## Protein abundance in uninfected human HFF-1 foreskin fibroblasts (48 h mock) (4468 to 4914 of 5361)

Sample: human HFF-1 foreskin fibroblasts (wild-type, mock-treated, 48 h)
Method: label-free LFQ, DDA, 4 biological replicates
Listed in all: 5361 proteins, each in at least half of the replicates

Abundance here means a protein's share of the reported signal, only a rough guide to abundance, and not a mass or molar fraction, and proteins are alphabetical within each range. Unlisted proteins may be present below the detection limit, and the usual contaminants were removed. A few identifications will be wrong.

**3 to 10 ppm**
AAMP (Angio-associated migratory cell protein); ABCB6 (ATP-binding cassette sub-family B member 6); ABCC3 (ATP-binding cassette sub-family C member 3); ABL1 (Tyrosine-protein kinase ABL1); ACE (Angiotensin-converting enzyme); ACYP1 (Acylphosphatase-1); ADARB1 (Double-stranded RNA-specific editase 1); AFTPH (Aftiphilin); AGAP3 (Arf-GAP with GTPase, ANK repeat and PH domain-containing protein 3); AGO3 (Protein argonaute-3); AKT3 (RAC-gamma serine/threonine-protein kinase); ALG6 (Dolichyl pyrophosphate Man9GlcNAc2 alpha-1,3-glucosyltransferase); AMDHD2 (N-acetylglucosamine-6-phosphate deacetylase); AMFR (E3 ubiquitin-protein ligase AMFR); ANKH (Mineralization regulator ANKH); ANKHD1 (Ankyrin repeat and KH domain-containing protein 1); ANKZF1 (tRNA endonuclease ANKZF1); AP1G2 (AP-1 complex subunit gamma-like 2); AP5Z1 (AP-5 complex subunit zeta-1); APAF1 (Apoptotic protease-activating factor 1); APH1A (Gamma-secretase subunit APH-1A); ARHGAP12 (Rho GTPase-activating protein 12); ARHGAP21 (Rho GTPase-activating protein 21); ARID4B (AT-rich interactive domain-containing protein 4B); ARPIN (Arpin); ASDURF (ASNSD1 upstream open reading frame protein); ATAD3B (ATPase family AAA domain-containing protein 3B).
ATF7 (Cyclic AMP-dependent transcription factor ATF-7); ATRN (Attractin); AURKB (Aurora kinase B); AVL9 (Late secretory pathway protein AVL9 homolog); B3GALT6 (Beta-1,3-galactosyltransferase 6); B4GALT7 (Beta-1,4-galactosyltransferase 7); BCAS3 (BCAS3 microtubule associated cell migration factor); BCL2L1 (Bcl-2-like protein 1); BECN1 (Beclin-1); BET1 (BET1 homolog); BIN3 (Bridging integrator 3); BORCS5 (BLOC-1-related complex subunit 5); BORCS6 (BLOC-1-related complex subunit 6); BST1 (ADP-ribosyl cyclase/cyclic ADP-ribose hydrolase 2); C11orf98 (Uncharacterized protein C11orf98); C17orf75 (Protein Njmu-R1); C1GALT1C1 (C1GALT1-specific chaperone 1); C1orf122 (Uncharacterized protein C1orf122); C1S (Complement C1s subcomponent); C2CD5 (C2 domain-containing protein 5); C8orf82 (UPF0598 protein C8orf82); C9orf78 (Splicing factor C9orf78); CAAP1 (Caspase activity and apoptosis inhibitor 1); CALCOCO1 (Calcium-binding and coiled-coil domain-containing protein 1); CALHM2 (Calcium homeostasis modulator protein 2); CARNMT1 (Carnosine N-methyltransferase); CASKIN2 (Caskin-2).
CASP7 (Caspase-7); CAVIN2 (Caveolae-associated protein 2); CCDC12 (Coiled-coil domain-containing protein 12); CCDC137 (Coiled-coil domain-containing protein 137); CCDC8 (Coiled-coil domain-containing protein 8); CD320 (CD320 antigen); CD46 (Membrane cofactor protein); CDC26 (Anaphase-promoting complex subunit CDC26); CDCA8 (Borealin); CDCP1 (CUB domain-containing protein 1); CDKN1A (Cyclin-dependent kinase inhibitor 1); CEP131 (Centrosomal protein of 131 kDa); CHD8 (Chromodomain-helicase-DNA-binding protein 8); CHPF (Chondroitin sulfate synthase 2); CHSY1 (Chondroitin sulfate synthase 1); CIAO1 (Probable cytosolic iron-sulfur protein assembly protein CIAO1); CIZ1 (Cip1-interacting zinc finger protein); CLASRP (CLK4-associating serine/arginine rich protein); CLN6 (Ceroid-lipofuscinosis neuronal protein 6); CMTM6 (CKLF-like MARVEL transmembrane domain-containing protein 6); CNNM3 (Metal transporter CNNM3); CNNM4 (Metal transporter CNNM4); CNOT4 (CCR4-NOT transcription complex subunit 4); COL11A1 (Collagen alpha-1(XI) chain); COMMD5 (COMM domain-containing protein 5); COMMD6 (COMM domain-containing protein 6); COQ9 (Ubiquinone biosynthesis protein COQ9, mitochondrial).
COX15 (Heme A synthase COX15); CPS1 (Carbamoyl-phosphate synthase [ammonia], mitochondrial); CPSF4 (Cleavage and polyadenylation specificity factor subunit 4); CREB3L1 (Cyclic AMP-responsive element-binding protein 3-like protein 1); CRELD1 (Protein disulfide isomerase CRELD1); CRLF3 (Cytokine receptor-like factor 3); CRYL1 (Lambda-crystallin homolog); CTBS (Di-N-acetylchitobiase); CUSTOS (Protein CUSTOS); CYP2U1 (Cytochrome P450 2U1); DAAM2 (Disheveled-associated activator of morphogenesis 2); DCAF11 (DDB1- and CUL4-associated factor 11); DCBLD1 (Discoidin, CUB and LCCL domain-containing protein 1); DDX31 (ATP-dependent DNA helicase DDX31); DDX52 (Probable ATP-dependent RNA helicase DDX52); DDX55 (ATP-dependent RNA helicase DDX55); DERL2 (Derlin-2); DES (Desmin); DHPS (Deoxyhypusine synthase); DHTKD1 (2-oxoadipate dehydrogenase complex component E1); DIPK1A (Divergent protein kinase domain 1A); DNAAF10 (Dynein axonemal assembly factor 10); DNAJC17 (DnaJ homolog subfamily C member 17); DNAJC25 (DnaJ homolog subfamily C member 25); DNLZ (DNL-type zinc finger protein); DPH5 (Diphthine methyl ester synthase); DTNBP1 (Dysbindin).
DUS2 (tRNA-dihydrouridine(20) synthase [NAD(P)+]-like); DUS3L (tRNA-dihydrouridine(47) synthase [NAD(P)(+)]-like); DYRK1A (Dual specificity tyrosine-phosphorylation-regulated kinase 1A); EHMT2 (Histone-lysine N-methyltransferase EHMT2); EP400 (E1A-binding protein p400); EPB41L5 (Band 4.1-like protein 5); EPDR1 (Mammalian ependymin-related protein 1); ERAL1 (GTPase Era, mitochondrial); ERCC1 (DNA excision repair protein ERCC-1); ERCC4 (DNA repair endonuclease XPF); ERCC6L (DNA excision repair protein ERCC-6-like); ERF (ETS domain-containing transcription factor ERF); ERI1 (3'-5' exoribonuclease 1); EXT1 (Exostosin-1); F13A1 (Coagulation factor XIII A chain); FAM111A (Serine protease FAM111A); FAM118B (Protein FAM118B); FAM120B (Constitutive coactivator of peroxisome proliferator-activated receptor gamma); FAM120C (Constitutive coactivator of PPAR-gamma-like protein 2); FAM210A (Protein FAM210A); FANCI (Fanconi anemia group I protein); FARP2 (FERM, ARHGEF and pleckstrin domain-containing protein 2); FARS2 (Phenylalanine--tRNA ligase, mitochondrial); FBXO30 (F-box only protein 30); FCGRT (IgG receptor FcRn large subunit p51); FGD4 (FYVE, RhoGEF and PH domain-containing protein 4); FGFR1 (Fibroblast growth factor receptor 1).
FIBP (Acidic fibroblast growth factor intracellular-binding protein); FKRP (Ribitol 5-phosphate transferase FKRP); FLAD1 (FAD synthase); FMNL3 (Formin-like protein 3); FNBP4 (Formin-binding protein 4); FNTB (Protein farnesyltransferase subunit beta); FOXRED1 (FAD-dependent oxidoreductase domain-containing protein 1); FRMD4A (FERM domain-containing protein 4A); FRMD8 (FERM domain-containing protein 8); FRY (Protein furry homolog); FTSJ1 (tRNA (cytidine(32)/guanosine(34)-2'-O)-methyltransferase); FUCA1 (Tissue alpha-L-fucosidase); FZD2 (Frizzled-2); GABPA (GA-binding protein alpha chain); GALNT4 (Polypeptide N-acetylgalactosaminyltransferase 4); GATB (Glutamyl-tRNA(Gln) amidotransferase subunit B, mitochondrial); GCFC2 (Intron Large complex component GCFC2); GDAP2 (Ganglioside-induced differentiation-associated protein 2); GET1 (Guided entry of tail-anchored proteins factor 1); GFPT2 (Glutamine--fructose-6-phosphate aminotransferase [isomerizing] 2); GIT1 (ARF GTPase-activating protein GIT1); GLE1 (mRNA export factor GLE1); GLMN (Glomulin); GNG2 (Guanine nucleotide-binding protein G(I)/G(S)/G(O) subunit gamma-2); GNL3L (Guanine nucleotide-binding protein-like 3-like protein); GOLPH3 (Golgi phosphoprotein 3); GPALPP1 (GPALPP motifs-containing protein 1).
GPAT4 (Glycerol-3-phosphate acyltransferase 4); GPR108 (Protein GPR108); GPS2 (G protein pathway suppressor 2); GRAMD1A (Protein Aster-A); GRK2 (Beta-adrenergic receptor kinase 1); GSPT2 (Eukaryotic peptide chain release factor GTP-binding subunit ERF3B); GSTT2B/GSTT2 (Glutathione S-transferase theta-2B); GTF2E2 (Transcription initiation factor IIE subunit beta); GTF2H3 (General transcription factor IIH subunit 3); GTPBP6 (Putative GTP-binding protein 6); HAUS6 (HAUS augmin-like complex subunit 6); HCFC2 (Host cell factor 2); HDDC2 (5'-deoxynucleotidase HDDC2); HDGFL3 (Hepatoma-derived growth factor-related protein 3); HDHD2 (Haloacid dehalogenase-like hydrolase domain-containing protein 2); HEATR6 (HEAT repeat-containing protein 6); HINT3 (Adenosine 5'-monophosphoramidase HINT3); HMGN4 (High mobility group nucleosome-binding domain-containing protein 4); HPS3 (BLOC-2 complex member HPS3); HSPB8 (Heat shock protein beta-8); IBA57 (Iron-sulfur cluster assembly factor IBA57, mitochondrial); IFT20 (Intraflagellar transport protein 20 homolog); IGF1R (Insulin-like growth factor 1 receptor); IMPACT (Protein IMPACT); INTS10 (Integrator complex subunit 10); INTS2 (Integrator complex subunit 2); INTS5 (Integrator complex subunit 5).
INTS9 (Integrator complex subunit 9); IP6K1 (Inositol hexakisphosphate kinase 1); IPO13 (Importin-13); IRF9 (Interferon regulatory factor 9); ISLR (Immunoglobulin superfamily containing leucine-rich repeat protein); ISOC1 (Isochorismatase domain-containing protein 1); JUNB (Transcription factor JunB); KCTD10 (BTB/POZ domain-containing adapter for CUL3-mediated RhoA degradation protein 3); KDELR1/KDELR2 (ER lumen protein-retaining receptor 1); KEAP1 (Kelch-like ECH-associated protein 1); KIF15 (Kinesin-like protein KIF15); KIF1B (Kinesin-like protein KIF1B); KIN (DNA/RNA-binding protein KIN17); KLHL22 (Kelch-like protein 22); KMT2A (Histone-lysine N-methyltransferase 2A); LARP6 (La-related protein 6); LCMT1 (Leucine carboxyl methyltransferase 1); LDLRAP1 (Low density lipoprotein receptor adapter protein 1); LOXL1 (Lysyl oxidase homolog 1); LOXL4 (Lysyl oxidase homolog 4); LPAR1 (Lysophosphatidic acid receptor 1); LPGAT1 (Acyl-CoA:lysophosphatidylglycerol acyltransferase 1); LRRC8E (Volume-regulated anion channel subunit LRRC8E); MAB21L1/MAB21L2 (Putative nucleotidyltransferase MAB21L1); MACO1 (Macoilin); MAFF (Transcription factor MafF); MAP3K7 (Mitogen-activated protein kinase kinase kinase 7).
MAP4K3 (Mitogen-activated protein kinase kinase kinase kinase 3); MAPK8 (Mitogen-activated protein kinase 8); MAX (Protein max); MBLAC2 (Acyl-coenzyme A thioesterase MBLAC2); ME3 (NADP-dependent malic enzyme, mitochondrial); MEAF6 (Chromatin modification-related protein MEAF6); MED29 (Mediator of RNA polymerase II transcription subunit 29); MED9 (Mediator of RNA polymerase II transcription subunit 9); MET (Hepatocyte growth factor receptor); METTL15 (12S rRNA N(4)-cytidine methyltransferase METTL15); MGAT4B (Alpha-1,3-mannosyl-glycoprotein 4-beta-N-acetylglucosaminyltransferase B); MGME1 (Mitochondrial genome maintenance exonuclease 1); MIB1 (E3 ubiquitin-protein ligase MIB1); MICAL3 ([F-actin]-monooxygenase MICAL3); MINK1 (Misshapen-like kinase 1); MKLN1 (Muskelin); MLYCD (Malonyl-CoA decarboxylase, mitochondrial); MMP1 (Interstitial collagenase); MORC2 (ATPase MORC2); MPHOSPH8 (M-phase phosphoprotein 8); MPP1 (55 kDa erythrocyte membrane protein); MRPL34 (Large ribosomal subunit protein bL34m); MRPL53 (Large ribosomal subunit protein mL53); MRTFA (Myocardin-related transcription factor A); MT-ND4 (NADH-ubiquinone oxidoreductase chain 4); MTA3 (Metastasis-associated protein MTA3); MTG1 (Mitochondrial ribosome-associated GTPase 1).
MTHFS (5-formyltetrahydrofolate cyclo-ligase); MTIF3 (Translation initiation factor IF-3, mitochondrial); MTMR1 (Phosphatidylinositol-3-phosphate phosphatase MTMR1); MVK (Mevalonate kinase); NACAD (NAC-alpha domain-containing protein 1); NCAPG2 (Condensin-2 complex subunit G2); NDST1 (Bifunctional heparan sulfate N-deacetylase/N-sulfotransferase 1); NDUFC1 (NADH dehydrogenase [ubiquinone] 1 subunit C1, mitochondrial); NHEJ1 (Non-homologous end-joining factor 1); NISCH (Nischarin); NLRX1 (NLR family member X1); NME7 (Nucleoside diphosphate kinase homolog 7); NOL3 (Nucleolar protein 3); NOM1 (Nucleolar MIF4G domain-containing protein 1); NPR2 (Atrial natriuretic peptide receptor 2); NR2C2 (Nuclear receptor subfamily 2 group C member 2); NRBP2 (Nuclear receptor-binding protein 2); NRF1 (Nuclear respiratory factor 1); NSRP1 (Nuclear speckle splicing regulatory protein 1); NSUN5 (28S rRNA (cytosine-C(5))-methyltransferase); NUDT15 (Nucleotide triphosphate diphosphatase NUDT15); NUDT4 (Diphosphoinositol polyphosphate phosphohydrolase 2); NVL (Nuclear valosin-containing protein-like); OAS3 (2'-5'-oligoadenylate synthase 3); OSR2 (Protein odd-skipped-related 2); OVCA2 (Esterase OVCA2); PARP12 (Protein mono-ADP-ribosyltransferase PARP12).
PCDHGB5 (Protocadherin gamma-B5); PCF11 (Pre-mRNA cleavage complex 2 protein Pcf11); PDE6D (Retinal rod rhodopsin-sensitive cGMP 3',5'-cyclic phosphodiesterase subunit delta); PDZD11 (PDZ domain-containing protein 11); PEDS1 (Plasmanylethanolamine desaturase 1); PEX13 (Peroxisomal membrane protein PEX13); PEX16 (Peroxisomal membrane protein PEX16); PEX5 (Peroxisomal targeting signal 1 receptor); PGPEP1 (Pyroglutamyl-peptidase 1); PHACTR4 (Phosphatase and actin regulator 4); PIN4 (Peptidyl-prolyl cis-trans isomerase NIMA-interacting 4); PIPSL (Putative PIP5K1A and PSMD4-like protein); PLCB4 (1-phosphatidylinositol 4,5-bisphosphate phosphodiesterase beta-4); PLD2 (Phospholipase D2); PLEKHA2 (Pleckstrin homology domain-containing family A member 2); PLK1 (Serine/threonine-protein kinase PLK1); PNISR (Arginine/serine-rich protein PNISR); POLB (DNA polymerase beta); POLD3 (DNA polymerase delta subunit 3); POLR1F (DNA-directed RNA polymerase I subunit RPA43); POLR3A (DNA-directed RNA polymerase III subunit RPC1); POLR3E (DNA-directed RNA polymerase III subunit RPC5); POMGNT1 (Protein O-linked-mannose beta-1,2-N-acetylglucosaminyltransferase 1); POMP (Proteasome maturation protein); PPP1R37 (Protein phosphatase 1 regulatory subunit 37); PPP1R3D (Protein phosphatase 1 regulatory subunit 3D); PREPL (Prolyl endopeptidase-like).
PRKAB1 (5'-AMP-activated protein kinase subunit beta-1); PRKD2 (Serine/threonine-protein kinase D2); PRORP (Mitochondrial ribonuclease P catalytic subunit); PRXL2C (Peroxiredoxin-like 2C); PTPN2 (Tyrosine-protein phosphatase non-receptor type 2); PUM2 (Pumilio homolog 2); RAB27B (Ras-related protein Rab-27B); RAB33B (Ras-related protein Rab-33B); RABEPK (Rab9 effector protein with kelch motifs); RAI1 (Retinoic acid-induced protein 1); RANBP10 (Ran-binding protein 10); RASSF1 (Ras association domain-containing protein 1); RASSF8 (Ras association domain-containing protein 8); RBM15B (Putative RNA-binding protein 15B); RBM45 (RNA-binding protein 45); RBM7 (RNA-binding protein 7); RBMXL1 (RNA binding motif protein, X-linked-like-1); RELL1 (RELT-like protein 1); RHBDF1 (Inactive rhomboid protein 1); RING1 (E3 ubiquitin-protein ligase RING1); RIOK1 (Serine/threonine-protein kinase RIO1); RIOK2 (Serine/threonine-protein kinase RIO2); RMDN2 (Regulator of microtubule dynamics protein 2); RNASEH2B (Ribonuclease H2 subunit B); RNF170 (E3 ubiquitin-protein ligase RNF170); RNF185 (E3 ubiquitin-protein ligase RNF185); RNF31 (E3 ubiquitin-protein ligase RNF31).
RPP25L (Ribonuclease P protein subunit p25-like protein); RPUSD2 (Pseudouridylate synthase RPUSD2); RSPRY1 (RING finger and SPRY domain-containing protein 1); RSRC2 (Arginine/serine-rich coiled-coil protein 2); RXRB (Retinoic acid receptor RXR-beta); SAMD4A (Protein Smaug homolog 1); SCARB1 (Scavenger receptor class B member 1); SCARF2 (Scavenger receptor class F member 2); SCD (Stearoyl-CoA desaturase); SCRN2 (Secernin-2); SDE2 (Splicing regulator SDE2); SEC11C (Signal peptidase complex catalytic subunit SEC11C); SELENOH (Selenoprotein H); SELENOI (Ethanolaminephosphotransferase 1); SERINC1 (Serine incorporator 1); SERPING1 (Plasma protease C1 inhibitor); SETD1A (Histone-lysine N-methyltransferase SETD1A); SETD7 (Histone-lysine N-methyltransferase SETD7); SFRP1 (Secreted frizzled-related protein 1); SFSWAP (Splicing factor, suppressor of white-apricot homolog); SHMT1 (Serine hydroxymethyltransferase, cytosolic); SIDT2 (SID1 transmembrane family member 2); SIN3B (Paired amphipathic helix protein Sin3b); SIPA1L3 (Signal-induced proliferation-associated 1-like protein 3); SIRT2 (NAD-dependent protein deacetylase sirtuin-2); SLC12A9 (Solute carrier family 12 member 9); SLC25A15 (Mitochondrial ornithine transporter 1).
SLC26A2 (Sulfate transporter); SLC35F6 (Solute carrier family 35 member F6); SLC38A1 (Sodium-coupled neutral amino acid symporter 1); SLU7 (Pre-mRNA-splicing factor SLU7); SMC5 (Structural maintenance of chromosomes protein 5); SMC6 (Structural maintenance of chromosomes protein 6); SMG6 (Telomerase-binding protein EST1A); SMG8 (Nonsense-mediated mRNA decay factor SMG8); SMG9 (Nonsense-mediated mRNA decay factor SMG9); SPATA20 (Spermatogenesis-associated protein 20); SPECC1 (Cytospin-B); SPHK1 (Sphingosine kinase 1); SPOUT1 (28S rRNA (uridine-N(3))-methyltransferase); SRA1 (Steroid receptor RNA activator 1); SRCAP (Helicase SRCAP); SRFBP1 (Serum response factor-binding protein 1); SSBP3/SSBP2/SSBP4 (Single-stranded DNA-binding protein 3); ST7 (Suppressor of tumorigenicity 7 protein); STAMBPL1 (AMSH-like protease); STARD7 (StAR-related lipid transfer protein 7, mitochondrial); STEAP3 (Metalloreductase STEAP3); STIM2 (Stromal interaction molecule 2); STK11IP (Serine/threonine-protein kinase 11-interacting protein); STK25 (Serine/threonine-protein kinase 25); STX16 (Syntaxin-16); SURF1 (Surfeit locus protein 1); SVEP1 (Sushi, von Willebrand factor type A, EGF and pentraxin domain-containing protein 1).
TACC2 (Transforming acidic coiled-coil-containing protein 2); TAF10 (Transcription initiation factor TFIID subunit 10); TAF4 (Transcription initiation factor TFIID subunit 4); TAF6 (Transcription initiation factor TFIID subunit 6); TANC1 (Protein TANC1); TBC1D24 (TBC1 domain family member 24); TBC1D2B (TBC1 domain family member 2B); TBC1D4 (TBC1 domain family member 4); TENT5A (Terminal nucleotidyltransferase 5A); TEX2 (Testis-expressed protein 2); TGFBR2 (TGF-beta receptor type-2); TK1 (Thymidine kinase, cytosolic); TLE5 (TLE family member 5); TMEM120A (Transmembrane protein 120A); TMEM132A (Transmembrane protein 132A); TMEM222 (Transmembrane protein 222); TMEM223 (Transmembrane protein 223); TMEM230 (Transmembrane protein 230); TNFAIP2 (Tumor necrosis factor alpha-induced protein 2); TNFRSF10B (Tumor necrosis factor receptor superfamily member 10B); TNRC6B (Trinucleotide repeat-containing gene 6B protein); TP53BP2 (Apoptosis-stimulating of p53 protein 2); TRIM2 (Tripartite motif-containing protein 2); TRIM27 (Zinc finger protein RFP); TRIM38 (E3 ubiquitin-protein ligase TRIM38); TSC22D1 (TSC22 domain family protein 1); TSEN34 (tRNA-splicing endonuclease subunit Sen34).
TTC38 (Tetratricopeptide repeat protein 38); TTK (Dual specificity protein kinase TTK); TUBGCP4 (Gamma-tubulin complex component 4); TUSC3 (Dolichyl-diphosphooligosaccharide--protein glycosyltransferase subunit TUSC3); TUT7 (Terminal uridylyltransferase 7); TVP23B/TVP23C (Golgi apparatus membrane protein TVP23 homolog B); TXNL4A (Thioredoxin-like protein 4A); TXNRD2 (Thioredoxin reductase 2, mitochondrial); UBE2J2 (Ubiquitin-conjugating enzyme E2 J2); UBL3 (Ubiquitin-like protein 3); UBP1 (Upstream-binding protein 1); UBR2 (E3 ubiquitin-protein ligase UBR2); UBTD1 (Ubiquitin domain-containing protein 1); UGCG (Ceramide glucosyltransferase); UHRF2 (E3 ubiquitin-protein ligase UHRF2); UPF3B (Regulator of nonsense transcripts 3B); URB2 (Unhealthy ribosome biogenesis protein 2 homolog); URM1 (Ubiquitin-related modifier 1); USP13 (Ubiquitin carboxyl-terminal hydrolase 13); USP3 (Ubiquitin carboxyl-terminal hydrolase 3); USP34 (Ubiquitin carboxyl-terminal hydrolase 34); USP53 (Ubiquitin carboxyl-terminal hydrolase 53); UTP25 (U3 small nucleolar RNA-associated protein 25 homolog); UXS1 (UDP-glucuronic acid decarboxylase 1); VPS37B (Vacuolar protein sorting-associated protein 37B); VTI1A (Vesicle transport through interaction with t-SNAREs homolog 1A); WDR47 (WD repeat-containing protein 47).
WDR48 (WD repeat-containing protein 48); WDR55 (WD repeat-containing protein 55); WDR7 (WD repeat-containing protein 7); WDR70 (WD repeat-containing protein 70); YIPF6 (Protein YIPF6); YPEL5 (Protein yippee-like 5); ZDHHC20 (Palmitoyltransferase ZDHHC20); ZGPAT (Zinc finger CCCH-type with G patch domain-containing protein); ZHX3 (Zinc fingers and homeoboxes protein 3); ZMAT2 (Zinc finger matrin-type protein 2); ZNF318 (Zinc finger protein 318); ZNF384 (Zinc finger protein 384); ZNF579 (Zinc finger protein 579); ZYG11B (Protein zyg-11 homolog B); ZZEF1 (Zinc finger ZZ-type and EF-hand domain-containing protein 1).